# XTH19 – Xyloglucan endotransglucosylase/hydrolase protein 19 in Arabidopsis thaliana

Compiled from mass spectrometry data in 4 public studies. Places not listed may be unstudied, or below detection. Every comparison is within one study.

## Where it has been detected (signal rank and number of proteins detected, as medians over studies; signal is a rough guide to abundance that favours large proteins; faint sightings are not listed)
* root; rank 2900 of 6200 (2 studies, 2600 to 3200)

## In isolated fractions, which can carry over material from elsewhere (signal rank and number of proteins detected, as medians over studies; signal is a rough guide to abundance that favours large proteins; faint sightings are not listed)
* hypocotyl, cytosol; rank 340 of 1700 (1 study)

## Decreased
* proUBQ10::sfGFP-MfnG (OMY-producing) vs wild type, in roots of 14-day-old Arabidopsis thaliana seedlings grown on MS Gelzan plates: 2.1-fold (n=3)
* 24 h white light vs 0 h (etiolated), in whole seedlings of Arabidopsis thaliana Col-0 grown 3 days in the dark: 2-fold (n=3)
* 48 h white light vs 0 h (etiolated), in whole seedlings of Arabidopsis thaliana Col-0 grown 3 days in the dark: 2.2-fold (n=3)
* 72 h white light vs 0 h (etiolated), in whole seedlings of Arabidopsis thaliana Col-0 grown 3 days in the dark: 6.7-fold (n=3)
* 96 h white light vs 0 h (etiolated), in whole seedlings of Arabidopsis thaliana Col-0 grown 3 days in the dark: 4.9-fold (n=3)